## Proteome of nano-sized human red blood cell ghosts loaded with indocyanine green (rows 1–274 of 548)

Human red blood cells were emptied of most of their contents to make membrane 'ghosts', which were engineered into nanometre-sized particles loaded with indocyanine green, a near-infrared dye used in imaging and phototherapy. These erythrocyte-derived carriers are being developed for drug delivery. How well they keep the transmembrane and cytoskeletal proteins of the red cell membrane bears on their stability and how the body handles them.

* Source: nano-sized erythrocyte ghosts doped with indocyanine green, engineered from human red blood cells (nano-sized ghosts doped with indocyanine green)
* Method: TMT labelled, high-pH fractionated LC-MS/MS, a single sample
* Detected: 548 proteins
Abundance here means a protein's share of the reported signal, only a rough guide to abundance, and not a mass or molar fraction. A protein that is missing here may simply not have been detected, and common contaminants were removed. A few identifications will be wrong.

| Rank | Gene | Protein name | Share (%) |
| --- | --- | --- | --- |
| 1 | ANK1 | Ankyrin-1 | 14 |
| 2 | SPTA1 | Spectrin alpha chain, erythrocytic 1 | 13 |
| 3 | SPTB | Spectrin beta chain, erythrocytic | 11 |
| 4 | SLC4A1 | Band 3 anion transport protein | 6.1 |
| 5 | EPB41 | EPB41 protein | 3.8 |
| 6 | EPB42 | Protein 4.2 | 3.6 |
| 7 | ACTB | Actin, cytoplasmic 1 | 2.3 |
| 8 | FLOT2 | Flotillin-2 | 2.3 |
| 9 | MYH9 | Myosin-9 | 2.1 |
| 10 | FLOT1 | Flotillin-1 | 2 |
| 11 | STOM | Stomatin | 1.4 |
| 12 | SLC2A1 | Solute carrier family 2, facilitated glucose transporter member 1 | 1.2 |
| 13 | FLNA | Filamin-A | 1.1 |
| 14 | MPP1 | 55 kDa erythrocyte membrane protein | 0.98 |
| 15 | BSG | Basigin | 0.73 |
| 16 | ITGA2B | Integrin alpha-IIb | 0.69 |
| 17 | ITGB3 | Integrin beta-3 | 0.68 |
| 18 | HSPA5 | Endoplasmic reticulum chaperone BiP | 0.68 |
| 19 | P4HB | Protein disulfide-isomerase | 0.64 |
| 20 | TPM1 | Tropomyosin 1 (Alpha), isoform CRA_m | 0.63 |
| 21 | TLN1 | Talin-1 | 0.63 |
| 22 | ATP2B4 | Plasma membrane calcium-transporting ATPase 4 | 0.62 |
| 23 | ERMAP | Erythroid membrane-associated protein | 0.61 |
| 24 | THBS1 | Thrombospondin-1 | 0.59 |
| 25 | FGA | Fibrinogen alpha chain | 0.58 |
| 26 | FGB | Fibrinogen beta chain | 0.51 |
| 27 | PDIA3 | Protein disulfide-isomerase A3 | 0.48 |
| 28 | VCP | Transitional endoplasmic reticulum ATPase | 0.46 |
| 29 | RAP1B | Ras-related protein Rap-1b | 0.46 |
| 30 | RHCE | Blood group Rh(CE) polypeptide | 0.41 |
| 31 | FGG | Fibrinogen gamma chain | 0.4 |
| 32 | GAPDH | Glyceraldehyde-3-phosphate dehydrogenase | 0.38 |
| 33 | LGALS3 | Galectin-3 | 0.37 |
| 34 | PRDX2 | Peroxiredoxin-2 | 0.35 |
| 35 | CD44 | CD44 antigen | 0.34 |
| 36 | TPM3 | Tropomyosin alpha-3 chain | 0.34 |
| 37 | GLIPR2 | Golgi-associated plant pathogenesis-related protein 1 | 0.34 |
| 38 | GANAB | Neutral alpha-glucosidase AB | 0.32 |
| 39 | ENDOD1 | Endonuclease domain-containing 1 protein | 0.32 |
| 40 | TMOD1 | Tropomodulin-1 | 0.29 |
| 41 | CD59 | CD59 glycoprotein | 0.29 |
| 42 | ADD2 | Beta-adducin | 0.28 |
| 43 | GNAI2 | Guanine nucleotide-binding protein G(i) subunit alpha-2 | 0.28 |
| 44 | CALR | Calreticulin | 0.28 |
| 45 | GNB2 | Guanine nucleotide-binding protein G(I)/G(S)/G(T) subunit beta-2 | 0.28 |
| 46 | CD47 | Leukocyte surface antigen CD47 | 0.27 |
| 47 | LYZ | Lysozyme C | 0.26 |
| 48 | MSN | Moesin | 0.26 |
| 49 | ABCC4 | ATP-binding cassette sub-family C member 4 | 0.25 |
| 50 | CAPN5 | Calpain-5 | 0.25 |
| 51 | ABCB6 | ATP-binding cassette sub-family B member 6 | 0.23 |
| 52 | PIP4K2A | Phosphatidylinositol 5-phosphate 4-kinase type-2 alpha | 0.23 |
| 53 | RPS27A | Ubiquitin-40S ribosomal protein S27a | 0.22 |
| 54 | AGO2 | Protein argonaute-2 | 0.21 |
| 55 | ADD1 | Alpha-adducin | 0.21 |
| 56 | HSP90B1 | Endoplasmin | 0.21 |
| 57 | B2M | Beta-2-microglobulin | 0.2 |
| 58 | ACTC1 | Actin, alpha cardiac muscle 1 | 0.2 |
| 59 | PPBP | Platelet basic protein | 0.2 |
| 60 | METTL7A | Methyltransferase-like protein 7A | 0.2 |
| 61 | K7N7A8 | DUF4205 domain-containing protein | 0.2 |
| 62 | HSPA8 | Heat shock cognate 71 kDa protein | 0.19 |
| 63 | MYL6 | Myosin light polypeptide 6 | 0.19 |
| 64 | CNP | 2',3'-cyclic-nucleotide 3'-phosphodiesterase | 0.19 |
| 65 | HLA-A | HLA class I histocompatibility antigen, A alpha chain | 0.19 |
| 66 | GNA13 | Guanine nucleotide-binding protein subunit alpha-13 | 0.19 |
| 67 | RNASE3 | Eosinophil cationic protein | 0.19 |
| 68 | RAC1 | Ras-related C3 botulinum toxin substrate 1 | 0.19 |
| 69 | BCAM | Basal cell adhesion molecule | 0.18 |
| 70 | CLTC | Clathrin heavy chain | 0.18 |
| 71 | GYPC | Glycophorin-C | 0.18 |
| 72 | PF4 | Platelet factor 4 | 0.17 |
| 73 | ERP44 | Endoplasmic reticulum resident protein 44 | 0.16 |
| 74 | SACM1L | Phosphatidylinositol-3-phosphatase SAC1 | 0.16 |
| 75 | RALA | Ras-related protein Ral-A | 0.16 |
| 76 | TMED10 | Transmembrane emp24 domain-containing protein 10 | 0.15 |
| 77 | RAP2B | Ras-related protein Rap-2b | 0.15 |
| 78 | ATP1A1 | Sodium/potassium-transporting ATPase subunit alpha-1 | 0.15 |
| 79 | CISD2 | CDGSH iron-sulfur domain-containing protein 2 | 0.15 |
| 80 | YWHAZ | 14-3-3 protein zeta/delta | 0.15 |
| 81 | ACLY | ATP-citrate synthase | 0.15 |
| 82 | KRAS | GTPase KRas | 0.14 |
| 83 | COX4I1 | Cytochrome c oxidase subunit 4 isoform 1, mitochondrial | 0.14 |
| 84 | CDC42 | Cell division control protein 42 homolog | 0.14 |
| 85 | ATP5F1A | ATP synthase F(1) complex subunit alpha, mitochondrial | 0.14 |
| 86 | GNB1 | Guanine nucleotide-binding protein G(I)/G(S)/G(T) subunit beta-1 | 0.14 |
| 87 | UGGT1 | UDP-glucose:glycoprotein glucosyltransferase 1 | 0.13 |
| 88 | GP1BB | Platelet glycoprotein Ib beta chain | 0.13 |
| 89 | SLC2A14 | Solute carrier family 2, facilitated glucose transporter member 14 | 0.12 |
| 90 | TUBA4A | Tubulin alpha-4A chain | 0.12 |
| 91 | GSN | Gelsolin | 0.12 |
| 92 | H2BC17 | Histone H2B type 1-O | 0.12 |
| 93 | F11R | Junctional adhesion molecule A | 0.12 |
| 94 | CALM2 | Calmodulin-2 | 0.12 |
| 95 | S100A9 | Protein S100-A9 | 0.12 |
| 96 | LMAN1 | Protein ERGIC-53 | 0.12 |
| 97 | PECAM1 | Platelet endothelial cell adhesion molecule | 0.12 |
| 98 | CANX | Calnexin | 0.11 |
| 99 | GNG5 | Guanine nucleotide-binding protein G(I)/G(S)/G(O) subunit gamma-5 | 0.11 |
| 100 | PRKCSH | Glucosidase 2 subunit beta | 0.11 |
| 101 | KEL | Kell blood group glycoprotein | 0.11 |
| 102 | GNAS | Guanine nucleotide-binding protein G(s) subunit alpha isoforms XLas | 0.1 |
| 103 | GYPA | Glycophorin-A | 0.1 |
| 104 | CYB5R3 | NADH-cytochrome b5 reductase 3 | 0.1 |
| 105 | ITGB2 | Integrin beta | 0.1 |
| 106 | NPTN | Neuroplastin | 0.098 |
| 107 | ERP29 | Endoplasmic reticulum resident protein 29 | 0.096 |
| 108 | GNG2 | Guanine nucleotide-binding protein subunit gamma | 0.096 |
| 109 | TPM4 | Tropomyosin alpha-4 chain | 0.096 |
| 110 | GNAQ | Guanine nucleotide-binding protein G(q) subunit alpha | 0.094 |
| 111 | PRTN3 | Myeloblastin | 0.093 |
| 112 | HSPD1 | 60 kDa heat shock protein, mitochondrial | 0.092 |
| 113 | MMRN1 | Multimerin-1 | 0.091 |
| 114 | DMTN | Dematin | 0.088 |
| 115 | RHOA | Transforming protein RhoA | 0.087 |
| 116 | RPN1 | Dolichyl-diphosphooligosaccharide--protein glycosyltransferase subunit 1 | 0.087 |
| 117 | PPIB | Peptidyl-prolyl cis-trans isomerase B | 0.086 |
| 118 | PIEZO1 | Piezo-type mechanosensitive ion channel component 1 | 0.086 |
| 119 | BPI | Bactericidal permeability-increasing protein | 0.086 |
| 120 | RAB35 | Ras-related protein Rab-35 | 0.085 |
| 121 | TMED9 | Transmembrane emp24 domain-containing protein 9 | 0.085 |
| 122 | RTN4 | Reticulon-4 | 0.084 |
| 123 | MINPP1 | Multiple inositol polyphosphate phosphatase 1 | 0.083 |
| 124 | H4C1 | Histone H4 | 0.082 |
| 125 | CAMP | Cathelicidin antimicrobial peptide | 0.082 |
| 126 | TUBB | Tubulin beta chain | 0.082 |
| 127 | ABCG2 | Broad substrate specificity ATP-binding cassette transporter ABCG2 | 0.08 |
| 128 | DAAM1 | Disheveled-associated activator of morphogenesis 1 | 0.076 |
| 129 | ALDOA | Fructose-bisphosphate aldolase | 0.075 |
| 130 | RAB10 | Ras-related protein Rab-10 | 0.075 |
| 131 | RAP1A | Ras-related protein Rap-1A | 0.074 |
| 132 | CD58 | Lymphocyte function-associated antigen 3 | 0.074 |
| 133 | VCL | Vinculin | 0.073 |
| 134 | H3C1 | Histone H3.1 | 0.071 |
| 135 | EPX | Eosinophil peroxidase | 0.071 |
| 136 | AP2M1 | AP-2 complex subunit mu | 0.071 |
| 137 | ACHE | Acetylcholinesterase | 0.071 |
| 138 | IGHM | Immunoglobulin heavy constant mu | 0.07 |
| 139 | NCEH1 | Neutral cholesterol ester hydrolase 1 | 0.068 |
| 140 | ACTN1 | Alpha-actinin-1 | 0.068 |
| 141 | TXNDC5 | Thioredoxin domain-containing protein 5 | 0.067 |
| 142 | ATP2B1 | Plasma membrane calcium-transporting ATPase 1 | 0.067 |
| 143 | ATP5F1B | ATP synthase F(1) complex subunit beta, mitochondrial | 0.066 |
| 144 | ICAM4 | Intercellular adhesion molecule 4 | 0.066 |
| 145 | TUBB1 | Tubulin beta-1 chain | 0.065 |
| 146 | CLTA | Clathrin light chain A | 0.065 |
| 147 | MPIG6B | Megakaryocyte and platelet inhibitory receptor G6b | 0.064 |
| 148 | HSP90AA1 | Heat shock protein HSP 90-alpha | 0.063 |
| 149 | SLC14A1 | Urea transporter 1 | 0.063 |
| 150 | F5 | Coagulation factor V | 0.063 |
| 151 | ATL3 | Atlastin-3 | 0.062 |
| 152 | C4B | Complement C4-B | 0.061 |
| 153 | ELANE | Neutrophil elastase | 0.06 |
| 154 | PTPRC | Receptor-type tyrosine-protein phosphatase C | 0.06 |
| 155 | NNT | NAD(P) transhydrogenase, mitochondrial | 0.059 |
| 156 | MYL12A | Myosin regulatory light chain 12A | 0.058 |
| 157 | LIMS1 | LIM and senescent cell antigen-like-containing domain protein 1 | 0.058 |
| 158 | BLVRB | Flavin reductase (NADPH) | 0.058 |
| 159 | CD36 | Platelet glycoprotein 4 | 0.057 |
| 160 | RDX | Radixin | 0.056 |
| 161 | CA1 | Carbonic anhydrase 1 | 0.056 |
| 162 | PRDX1 | Peroxiredoxin-1 | 0.056 |
| 163 | COX5B | Cytochrome c oxidase subunit 5B, mitochondrial | 0.055 |
| 164 | GP9 | Platelet glycoprotein IX | 0.053 |
| 165 | HBD | Hemoglobin subunit delta | 0.052 |
| 166 | TMED7 | Transmembrane emp24 domain-containing protein 7 | 0.051 |
| 167 | PFKL | ATP-dependent 6-phosphofructokinase, liver type | 0.05 |
| 168 | SEMA7A | Semaphorin-7A | 0.05 |
| 169 | ATP7A | Copper-transporting ATPase 1 | 0.05 |
| 170 | PSME1 | Proteasome activator complex subunit 1 | 0.05 |
| 171 | ITGB1 | Integrin beta-1 | 0.049 |
| 172 | YWHAG | 14-3-3 protein gamma | 0.049 |
| 173 | SLC30A1 | Proton-coupled zinc antiporter SLC30A1 | 0.049 |
| 174 | CCT8 | T-complex protein 1 subunit theta | 0.049 |
| 175 | IGLC2 | Immunoglobulin lambda constant 2 | 0.048 |
| 176 | SLC29A1 | Equilibrative nucleoside transporter 1 | 0.048 |
| 177 | ART4 | Ecto-ADP-ribosyltransferase 4 | 0.047 |
| 178 | IGHG1 | Immunoglobulin heavy constant gamma 1 | 0.047 |
| 179 | GNAI3 | Guanine nucleotide-binding protein G(i) subunit alpha-3 | 0.047 |
| 180 | STIP1 | Stress-induced-phosphoprotein 1 | 0.046 |
| 181 | ACSL6 | Long-chain-fatty-acid--CoA ligase 6 | 0.046 |
| 182 | HYOU1 | Hypoxia up-regulated protein 1 | 0.045 |
| 183 | SLC25A5 | ADP/ATP translocase 2 | 0.044 |
| 184 | TCP1 | T-complex protein 1 subunit alpha | 0.044 |
| 185 | S100A8 | Protein S100-A8 | 0.044 |
| 186 | TMX1 | Thioredoxin-related transmembrane protein 1 | 0.044 |
| 187 | IDH2 | Isocitrate dehydrogenase [NADP], mitochondrial | 0.044 |
| 188 | SVIP | Small VCP/p97-interacting protein | 0.043 |
| 189 | HSPA1B | Heat shock 70 kDa protein 1B | 0.043 |
| 190 | VDAC3 | Non-selective voltage-gated ion channel VDAC3 | 0.042 |
| 191 | SNAP23 | Synaptosomal-associated protein 23 | 0.042 |
| 192 | TBC1D24 | TBC1 domain family member 24 | 0.041 |
| 193 | HSD17B12 | Very-long-chain 3-oxoacyl-CoA reductase | 0.041 |
| 194 | YWHAE | 14-3-3 protein epsilon | 0.041 |
| 195 | RP2 | Protein XRP2 | 0.04 |
| 196 | CFL1 | Cofilin-1 | 0.04 |
| 197 | CHID1 | Chitinase domain-containing protein 1 | 0.04 |
| 198 | CCT6A | T-complex protein 1 subunit zeta | 0.04 |
| 199 | TUBA1C | Tubulin alpha chain | 0.04 |
| 200 | APOA1 | Apolipoprotein A-I | 0.038 |
| 201 | RUVBL2 | RuvB-like 2 | 0.038 |
| 202 | HP | Haptoglobin | 0.038 |
| 203 | MYL4 | Myosin light chain 4 | 0.037 |
| 204 | SH3BGRL | Adapter SH3BGRL | 0.037 |
| 205 | RAB8A | Ras-related protein Rab-8A | 0.037 |
| 206 | ITGA2 | Integrin alpha-2 | 0.037 |
| 207 | AP2B1 | AP-2 complex subunit beta | 0.037 |
| 208 | LMAN2 | Vesicular integral-membrane protein VIP36 | 0.036 |
| 209 | MAOB | Amine oxidase [flavin-containing] B | 0.036 |
| 210 | SLC40A1 | Ferroportin | 0.035 |
| 211 | CD9 | Tetraspanin | 0.035 |
| 212 | CCT3 | T-complex protein 1 subunit gamma | 0.035 |
| 213 | FERMT3 | Fermitin family homolog 3 | 0.034 |
| 214 | CHMP1B | Charged multivesicular body protein 1b | 0.034 |
| 215 | BCAP31 | B-cell receptor-associated protein 31 | 0.034 |
| 216 | AP2A1 | AP-2 complex subunit alpha-1 | 0.033 |
| 217 | PHB1 | Prohibitin 1 | 0.033 |
| 218 | ATP5PD | ATP synthase peripheral stalk subunit d, mitochondrial | 0.033 |
| 219 | RUVBL1 | RuvB-like 1 | 0.033 |
| 220 | YWHAB | 14-3-3 protein beta/alpha | 0.032 |
| 221 | NSFL1C | NSFL1 cofactor p47 | 0.032 |
| 222 | THEM6 | Protein THEM6 | 0.032 |
| 223 | HLA-B | HLA class I histocompatibility antigen, B alpha chain | 0.031 |
| 224 | CAP1 | Adenylyl cyclase-associated protein 1 | 0.031 |
| 225 | CCT2 | T-complex protein 1 subunit beta | 0.031 |
| 226 | LDHB | L-lactate dehydrogenase B chain | 0.031 |
| 227 | RALB | Ras-related protein Ral-B | 0.03 |
| 228 | ALAD | Delta-aminolevulinic acid dehydratase | 0.03 |
| 229 | PSMC2 | 26S proteasome regulatory subunit 7 | 0.03 |
| 230 | ENO1 | Alpha-enolase | 0.03 |
| 231 | PLEK | Pleckstrin | 0.029 |
| 232 | HK1 | Hexokinase-1 | 0.029 |
| 233 | PSMA2 | Proteasome subunit alpha type-2 | 0.029 |
| 234 | PRKACB | cAMP-dependent protein kinase catalytic subunit beta | 0.029 |
| 235 | ST13 | Hsc70-interacting protein | 0.029 |
| 236 | ALDH1A1 | Aldehyde dehydrogenase 1A1 | 0.028 |
| 237 | SLC16A1 | Monocarboxylate transporter 1 | 0.028 |
| 238 | COX5A | Cytochrome c oxidase subunit 5A, mitochondrial | 0.028 |
| 239 | PSMA5 | Proteasome subunit alpha type-5 | 0.028 |
| 240 | DERA | Deoxyribose-phosphate aldolase | 0.028 |
| 241 | PDIA4 | Protein disulfide-isomerase | 0.028 |
| 242 | CAPZB | F-actin-capping protein subunit beta | 0.028 |
| 243 | PDIA6 | Protein disulfide-isomerase A6 | 0.027 |
| 244 | ALDH16A1 | Aldehyde dehydrogenase family 16 member A1 | 0.027 |
| 245 | H2AC11 | Histone H2A type 1 | 0.026 |
| 246 | EPB41L2 | Band 4.1-like protein 2 | 0.026 |
| 247 | PSMD11 | 26S proteasome non-ATPase regulatory subunit 11 | 0.026 |
| 248 | VDAC2 | Non-selective voltage-gated ion channel VDAC2 | 0.026 |
| 249 | PSMA7 | Proteasome subunit alpha type-7 | 0.026 |
| 250 | UQCRC2 | Cytochrome b-c1 complex subunit 2, mitochondrial | 0.026 |
| 251 | CALU | Calumenin | 0.026 |
| 252 | DIAPH1 | Protein diaphanous homolog 1 | 0.025 |
| 253 | STOML3 | Stomatin-like protein 3 | 0.025 |
| 254 | PSMD1 | 26S proteasome non-ATPase regulatory subunit 1 | 0.025 |
| 255 | CYBRD1 | Plasma membrane ascorbate-dependent reductase CYBRD1 | 0.025 |
| 256 | GDE1 | Glycerophosphodiester phosphodiesterase 1 | 0.025 |
| 257 | MBLAC2 | Acyl-coenzyme A thioesterase MBLAC2 | 0.024 |
| 258 | ABHD16A | Phosphatidylserine lipase ABHD16A | 0.024 |
| 259 | ILK | Integrin-linked protein kinase | 0.024 |
| 260 | PSMD3 | 26S proteasome non-ATPase regulatory subunit 3 | 0.024 |
| 261 | PRKAR1A | cAMP-dependent protein kinase type I-alpha regulatory subunit | 0.023 |
| 262 | VAPA | Vesicle-associated membrane protein-associated protein A | 0.023 |
| 263 | SNCA | Alpha-synuclein | 0.022 |
| 264 | CCT7 | T-complex protein 1 subunit eta | 0.022 |
| 265 | EZR | Ezrin | 0.022 |
| 266 | CAPN1 | Calpain-1 catalytic subunit | 0.021 |
| 267 | APEH | Acylamino-acid-releasing enzyme | 0.021 |
| 268 | UQCRB | Cytochrome b-c1 complex subunit 7 | 0.021 |
| 269 | BPGM | Bisphosphoglycerate mutase | 0.021 |
| 270 | NRAS | GTPase NRas | 0.021 |
| 271 | SERPINA1 | Alpha-1-antitrypsin | 0.02 |
| 272 | NAPA | Alpha-soluble NSF attachment protein | 0.02 |
| 273 | ABCC1 | Multidrug resistance-associated protein 1 | 0.02 |
| 274 | NSF | Vesicle-fusing ATPase | 0.02 |

Ankyrin-1, spectrins, band 3, protein 4.1 and protein 4.2 lead the list, together with the raft-associated flotillins and stomatin and the glucose transporter GLUT1; the 'don't eat me' signal CD47 is also present. Platelet integrins alpha-IIb and beta-3 and fibrinogen chains show that the preparation carries some material from platelets and plasma.